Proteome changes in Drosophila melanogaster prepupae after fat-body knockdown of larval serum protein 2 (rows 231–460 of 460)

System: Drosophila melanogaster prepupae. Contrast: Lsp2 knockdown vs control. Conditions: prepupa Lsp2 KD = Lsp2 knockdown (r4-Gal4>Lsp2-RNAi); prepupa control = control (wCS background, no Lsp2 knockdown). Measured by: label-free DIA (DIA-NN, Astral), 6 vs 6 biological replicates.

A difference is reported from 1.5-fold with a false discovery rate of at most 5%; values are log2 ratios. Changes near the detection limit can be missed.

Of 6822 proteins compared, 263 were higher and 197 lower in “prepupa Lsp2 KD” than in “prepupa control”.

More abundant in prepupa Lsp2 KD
* CG7090, FI06485p; +0.9, 6/6 agree
* Dmel\CG16727, LP02775p; +0.9, 6/6 agree
* CG15407, FI02831p; +0.9, 6/6 agree
* Proc-R, Proctolin receptor, isoform A; +0.9, 6/6 agree
* Nepl14, GH14155p; +0.9, 6/6 agree
* GstT3, Glutathione S transferase T3, isoform B; +0.9, 6/6 agree
* G6pd, Glucose-6-phosphate 1-dehydrogenase; +0.9, 6/6 agree
* Trc8, Protein TRC8 homolog; +0.9, 6/6 agree
* CG1672, phospholipase A2; +0.9, 6/6 agree
* Ugt49C1, UDP-glucuronosyltransferase; +0.9, 5/5 agree
* Dmel\CG8839, LD05247p; +0.9, 6/6 agree
* Svip, Small VCP interacting protein, isoform A; +0.9, 6/6 agree
* BcDNA:RE21592, Uncharacterized protein; +0.9, 5/6 agree
* CG3792, Mannose-P-dolichol utilization defect 1 protein homolog; +0.9, 6/6 agree
* CG8654-RA, GH28654p; +0.9, 6/6 agree
* Rel, Nuclear factor NF-kappa-B p110 subunit; +0.9, 6/6 agree
* arg, Arginase; +0.9, 6/6 agree
* Alg2, Alpha-1,3/1,6-mannosyltransferase ALG2; +0.9, 6/6 agree
* Dmel\CG17816, Nuclear protein MDM1; +0.9, 5/5 agree
* Baldspot, Very long chain fatty acid elongase 6; +0.9, 6/6 agree
* Spn43Ab, FI01422p; +0.9, 6/6 agree
* Rab32, Rab32, isoform B; +0.9, 6/6 agree
* Cyp6a22, Cytochrome P450 6a22; +0.9, 6/6 agree
* Dmel\CG16799, lysozyme; +0.9, 6/6 agree
* Dmel\CG31769, RH26533p; +0.9, 6/6 agree
* Alr, Sulfhydryl oxidase; +0.9, 6/6 agree
* Fhos, Formin homology 2 domain containing, isoform I; +0.8, 6/6 agree
* Tango9, LP09696p; +0.8, 6/6 agree
* Pxn, Peroxidasin; +0.8, 6/6 agree
* galla-1, MIP18 family protein galla-1; +0.8, 6/6 agree
* Dmel\CG7453, Uncharacterized protein; +0.8, 6/6 agree
* clt, Cricklet; +0.8, 6/6 agree
* GstE9, Glutathione S transferase E9; +0.8, 6/6 agree
* Osbp, Oxysterol-binding protein; +0.8, 6/6 agree
* l(3)72Dp, folate gamma-glutamyl hydrolase; +0.8, 6/6 agree
* Agpat2, 1-acyl-sn-glycerol-3-phosphate acyltransferase; +0.8, 6/6 agree
* Dmel\CG14820, Zinc carboxypeptidase A 1; +0.8, 6/6 agree
* ITP, Ion transport peptide, isoform C; +0.8, 6/6 agree
* Zip99C, Zinc transporter ZIP13 homolog; +0.8, 6/6 agree
* Dmel\CG4752, FI03324p; +0.8, 6/6 agree
* Cyp4s3, Probable cytochrome P450 4s3; +0.8, 6/6 agree
* Ctr1B, Copper transport protein; +0.8, 6/6 agree
* Dmel\CG16762, LP12691p; +0.8, 6/6 agree
* Dmel\CG14630, Gamma-butyrobetaine dioxygenase; +0.8, 6/6 agree
* GstD2, Glutathione S-transferase D2; +0.8, 6/6 agree
* Dmel\CG7702, LP06937p; +0.8, 6/6 agree
* scf, Reticulocalbin-3; +0.8, 6/6 agree
* Rdh1, NADP-retinol dehydrogenase; +0.8, 6/6 agree
* Cyp4p3, Probable cytochrome P450 4p3; +0.8, 6/6 agree
* GstD4, Glutathione S-transferase D4; +0.8, 6/6 agree
* Dmel\CG5377, FI07666p; +0.8, 6/6 agree
* Dmel\CG13492, DUF753 domain-containing protein; +0.8, 6/6 agree
* Nthl1, Endonuclease III homolog; +0.8, 5/6 agree
* Dmel\CG2004, LD10016p; +0.7, 5/6 agree
* Naa60, N-alpha-acetyltransferase 60; +0.7, 6/6 agree
* Nep7, Neprilysin 7; +0.7, 6/6 agree
* Dmel\CG12177, RE18811p; +0.7, 6/6 agree
* spict, Spichthyin, isoform B; +0.7, 6/6 agree
* Tsp3A, Tetraspanin; +0.7, 6/6 agree
* Dmel\CG11893, IP11926p; +0.7, 6/6 agree
* Ugt36E1, UDP-glucuronosyltransferase; +0.7, 6/6 agree
* Agxt, Alanine--glyoxylate aminotransferase; +0.7, 6/6 agree
* CG3884, RE21371p; +0.7, 6/6 agree
* Dmel\CG3045, GH14326p; +0.7, 6/6 agree
* Dmel\CG7384, LD46023p; +0.7, 6/6 agree
* Tig, Tiggrin; +0.7, 6/6 agree
* zetaTry, Trypsin zeta; +0.7, 6/6 agree
* ZnT86D, LD23375p; +0.7, 6/6 agree
* cert, Ceramide transfer protein; +0.7, 6/6 agree
* Psat, Phosphoserine aminotransferase; +0.7, 6/6 agree
* Dmel\CG33120, GH11223p; +0.7, 6/6 agree
* Ance-4, Angiotensin-converting enzyme; +0.7, 6/6 agree
* Dmel\CG2076, RH72958p; +0.7, 6/6 agree
* Dmel\CG6830, RE03989p; +0.7, 6/6 agree
* CG33331, Phosphatidate cytidylyltransferase, mitochondrial; +0.7, 6/6 agree
* CHMP2B, Charged multivesicular body protein 2b; +0.7, 6/6 agree
* Hayan, Serine protease Hayan; +0.7, 6/6 agree
* out, BcDNA.LD28120; +0.7, 6/6 agree
* Dmel\CG5196, Palmitoyltransferase; +0.7, 6/6 agree
* Idgf1, Chitinase-like protein Idgf1; +0.7, 6/6 agree
* egr, Tumor necrosis factor family member eiger; +0.7, 6/6 agree
* ClC-c, Chloride channel protein; +0.7, 6/6 agree
* Dmel\CG11655, RH04535p; +0.7, 6/6 agree
* Pdk, Protein-serine/threonine kinase; +0.7, 6/6 agree
* EG:34F3.5, EG:34F3.5 protein; +0.7, 6/6 agree
* QC, Glutaminyl-peptide cyclotransferase; +0.7, 6/6 agree
* Cyp6d4, Probable cytochrome P450 6d4; +0.7, 6/6 agree
* NimB3, GEO11169p1; +0.7, 6/6 agree
* Ilp6, Insulin-like peptide 6; +0.7, 6/6 agree
* Ent1, Equilibrative nucleoside transporter 1, isoform A; +0.7, 6/6 agree
* Dmel\CG10472, RE65433p; +0.7, 6/6 agree
* AGO2, Protein argonaute-2; +0.7, 6/6 agree
* abd-A, Homeobox protein abdominal-A; +0.7, 6/6 agree
* Pex12, Peroxisome assembly protein 12; +0.7, 6/6 agree
* Dmel\CG3270, FAD-dependent oxidoreductase domain-containing protein 1; +0.7, 6/6 agree
* Mec2, Mec2; +0.7, 6/6 agree
* HisT, Choline/ethanolamine transporter FLVCR1; +0.7, 6/6 agree
* Dmel\CG5493, Cysteine dioxygenase; +0.7, 6/6 agree
* Dmel\CG10916, LD46221p; +0.7, 6/6 agree
* Oatp58Da, Solute carrier organic anion transporter family member; +0.7, 6/6 agree
* p47, GH01724p; +0.7, 6/6 agree
* AdipoR, Adiponectin receptor protein; +0.7, 5/5 agree
* Sil1, Nucleotide exchange factor Sil1; +0.7, 6/6 agree
* Syx7, LD23667p; +0.7, 6/6 agree
* gukh, Wiskott-Aldrich syndrome protein family member; +0.7, 6/6 agree
* Dmel\CG10562, GH10454p; +0.6, 6/6 agree
* CG4456, Rhodanese domain-containing protein CG4456; +0.6, 6/6 agree
* Dmel\CG7632, SD17025p; +0.6, 6/6 agree
* Pal1, peptidylamidoglycolate lyase; +0.6, 6/6 agree
* Inos, Inositol-3-phosphate synthase; +0.6, 6/6 agree
* KLHL18, Kelch-like protein diablo; +0.6, 6/6 agree
* Dmel\CG3505, CLIP domain-containing serine protease; +0.6, 6/6 agree
* SLC5A11, GH19970p; +0.6, 6/6 agree
* yip7, Machete; +0.6, 6/6 agree
* ACC, Acetyl-CoA carboxylase, isoform A; +0.6, 6/6 agree
* Dmel\CG17834, FI04485p; +0.6, 5/5 agree
* Dmel\CG4630, Uncharacterized protein, isoform B; +0.6, 6/6 agree
* Targ2, GH17661p; +0.6, 6/6 agree
* bor, ATPase family AAA domain-containing protein 3A homolog; +0.6, 6/6 agree
* Dmel\CG3860, Oxysterol-binding protein; +0.6, 6/6 agree
* LD30049, LD30049p; +0.6, 6/6 agree
* Dmel\CG44014, Uncharacterized protein; +0.6, 6/6 agree
* egh, Beta-1,4-mannosyltransferase egh; +0.6, 6/6 agree
* Dmel\CG10799, IP16508p; +0.6, 6/6 agree
* robo2, FI23903p1; +0.6, 6/6 agree
* BcDNA:SD01241, FI14214p; +0.6, 6/6 agree
* shop, Sulfite oxidase, mitochondrial; +0.6, 6/6 agree
* Dmel\CG7550, IP10160p; +0.6, 6/6 agree
* Dmel\CG3589, Peroxisomal leader peptide-processing protease; +0.6, 6/6 agree
* Ist1, IST1 homolog; +0.6, 6/6 agree
* kumpel, Kin of rumpel, isoform D; +0.6, 6/6 agree
* Galt, Probable galactose-1-phosphate uridylyltransferase; +0.6, 6/6 agree
* NimB4, GH23407p; +0.6, 6/6 agree
* CG17338, LD28489p; +0.6, 6/6 agree
* ImpL2, Neural/ectodermal development factor IMP-L2; +0.6, 6/6 agree
* Dmel\CG5191, IP13792p; +0.6, 6/6 agree
* Ctns, Cystinosin; +0.6, 6/6 agree
* Cyp6a14, Probable cytochrome P450 6a14; +0.6, 6/6 agree
* Qsox1, Sulfhydryl oxidase; +0.6, 6/6 agree
* Dmel\CG46385, polynucleotide adenylyltransferase; +0.6, 6/6 agree
* Dmel\CG13390, Mitochondrial ribosome-associated GTPase 2; +0.6, 6/6 agree
* Reg-2, Rhythmically expressed gene 2 protein; +0.6, 6/6 agree

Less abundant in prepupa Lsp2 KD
* EMC6, ER membrane protein complex subunit 6; -0.8, 5/5 agree
* Dmel\CG30197, GEO08105p1; -0.8, 5/6 agree
* CG17467, Uncharacterized protein, isoform C; -0.8, 6/6 agree
* cDIP, Common Dpr-interacting protein; -0.8, 6/6 agree
* Dmel\CG6908, Uncharacterized protein, isoform B; -0.7, 6/6 agree
* Dmel\CG16713, RH15675p; -0.7, 6/6 agree
* Yp3, Vitellogenin-3; -0.7, 6/6 agree
* Chrac-16, Chromatin accessibility complex 16kD protein; -0.7, 3/3 agree
* Gs1, Glutamine synthetase 1, mitochondrial; -0.7, 6/6 agree
* COX5A, Cytochrome c oxidase subunit 5A, mitochondrial; -0.7, 6/6 agree
* DCTN5-p25, Dynactin subunit 5; -0.7, 5/5 agree
* Flo2, Flotillin-2; -0.7, 6/6 agree
* BcDNA:AT13707, Uncharacterized protein, isoform E; -0.7, 5/6 agree
* Dmel\CG10560, GH11066p; -0.7, 6/6 agree
* Ccp84Ae, Ccp84Ae; -0.7, 6/6 agree
* Cth, cystathionine gamma-lyase; -0.7, 6/6 agree
* CG10727, Uncharacterized protein, isoform A; -0.7, 6/6 agree
* AANATL2, Arylalkylamine N-acetyltransferase-like 2; -0.7, 6/6 agree
* EB-SUN, FI16628p1; -0.7, 6/6 agree
* ACXD, adenylate cyclase; -0.7, 6/6 agree
* ND-B14.7, NADH dehydrogenase [ubiquinone] 1 alpha subcomplex subunit 11; -0.7, 6/6 agree
* fiz, Fezzik, isoform A; -0.7, 6/6 agree
* form3, Formin 3, isoform B; -0.7, 6/6 agree
* Nepl11, GH23891p; -0.7, 6/6 agree
* NT5E-2, Ecto-5'-nucleotidase 2, isoform A; -0.7, 6/6 agree
* Nmdmc, Bifunctional methylenetetrahydrofolate dehydrogenase/cyclohydrolase, mitochondrial; -0.7, 6/6 agree
* Argl, Argininosuccinate lyase, isoform B; -0.7, 6/6 agree
* spirit, GH03360p; -0.7, 6/6 agree
* Dmel\CG15533, Sphingomyelin phosphodiesterase; -0.7, 6/6 agree
* zip, Zipper, isoform F; -0.7, 6/6 agree
* ND-PDSW, NADH dehydrogenase [ubiquinone] 1 beta subcomplex subunit 10; -0.7, 6/6 agree
* Ccp84Ag, Ccp84Ag; -0.7, 6/6 agree
* Agps, Alkylglycerone-phosphate synthase; -0.7, 5/5 agree
* RpL32, Large ribosomal subunit protein eL32; -0.7, 6/6 agree
* Gart, Trifunctional purine biosynthetic protein adenosine-3; -0.7, 6/6 agree
* Hipk, Homeodomain interacting protein kinase, isoform C; -0.7, 6/6 agree
* RpS17, Small ribosomal subunit protein eS17; -0.7, 6/6 agree
* Pxd, Peroxidase; -0.7, 6/6 agree
* SPH93, Phenoloxidase-activating factor 2; -0.7, 5/6 agree
* BVRA, Trans-1,2-dihydrobenzene-1,2-diol dehydrogenase; -0.7, 6/6 agree
* Dmel\CG18180, Peptidase S1 domain-containing protein; -0.7, 6/6 agree
* mt:CoII, Cytochrome c oxidase subunit 2; -0.7, 6/6 agree
* obst-B, BcDNA.GH02976; -0.7, 6/6 agree
* Miox, Inositol oxygenase; -0.7, 6/6 agree
* Pfas, Phosphoribosylformylglycinamidine synthase; -0.7, 6/6 agree
* betaTub56D, Tubulin beta-1 chain; -0.7, 6/6 agree
* AANATL5, Arylalkylamine N-acetyltransferase-like 5; -0.7, 6/6 agree
* Mhc, Myosin heavy chain, muscle; -0.7, 6/6 agree
* Cpr66D, Cuticular protein 66D; -0.6, 6/6 agree
* Rab40, RE54550p; -0.6, 4/4 agree
* qua, Villin-like protein quail; -0.6, 6/6 agree
* CG6596, Major facilitator superfamily (MFS) profile domain-containing protein; -0.6, 6/6 agree
* Zip89B, FI18611p1; -0.6, 6/6 agree
* CG13335, GEO02102p1; -0.6, 6/6 agree
* CG18499, Uncharacterized protein, isoform A; -0.6, 6/6 agree
* ssp3, LD01527p; -0.6, 6/6 agree
* Pu, GTP cyclohydrolase 1; -0.6, 6/6 agree
* Cyp28d1, Probable cytochrome P450 28d1; -0.6, 6/6 agree
* Ube2W, N-terminal E2 ubiquitin-conjugating enzyme; -0.6, 5/5 agree
* Dmel\CG1441, Fatty acyl-CoA reductase; -0.6, 6/6 agree
* cer, Crammer; -0.6, 6/6 agree
* Tsp42Ek, IP01824p; -0.6, 6/6 agree
* His2B, Histone H2B; -0.6, 6/6 agree
* Smvt, FI02923p; -0.6, 6/6 agree
* anox, Acyl-CoA-binding domain-containing protein 6; -0.6, 6/6 agree
* Cyp6g1, Cytochrome P450 6g1; -0.6, 6/6 agree
* RpL30, Large ribosomal subunit protein eL30; -0.6, 6/6 agree
* VhaM9.7-b, V-type proton ATPase subunit; -0.6, 6/6 agree
* Cda4, Chitin deacetylase-like 4; -0.6, 6/6 agree
* Dmel\CG10512, Uncharacterized protein, isoform A; -0.6, 6/6 agree
* Mef2, Myocyte-specific enhancer factor 2; -0.6, 6/6 agree
* CG2640, GH28833p; -0.6, 6/6 agree
* CtsK2, RH39096p; -0.6, 6/6 agree
* Mp20, Muscle-specific protein 20; -0.6, 6/6 agree
* Dmel\CG34267, GEO11044p1; -0.6, 6/6 agree
* Dmel\CG4842, Fat body protein 2; -0.6, 6/6 agree
* Acbp1, Acyl-CoA binding protein 1, isoform A; -0.6, 6/6 agree
* fabp, Fatty acid binding protein, isoform B; -0.6, 6/6 agree
* serp, FI03450p; -0.6, 6/6 agree
* Agr-like, Venom allergen-1; -0.6, 6/6 agree
* Srp9, Signal recognition particle 9 kDa protein; -0.6, 6/6 agree
* obst-A, LD43683p; -0.6, 6/6 agree
* loj, LD30746p; -0.6, 6/6 agree
* PPO3, Phenoloxidase 3; -0.6, 5/6 agree
* Cyp4ac1, Probable cytochrome P450 4ac1; -0.6, 6/6 agree
* GluRIID, FI23915p1; -0.6, 6/6 agree
* Cyp310a1, Probable cytochrome P450 310a1; -0.6, 6/6 agree
* CG3527, Ribosomal RNA small subunit methyltransferase NEP1; -0.6, 6/6 agree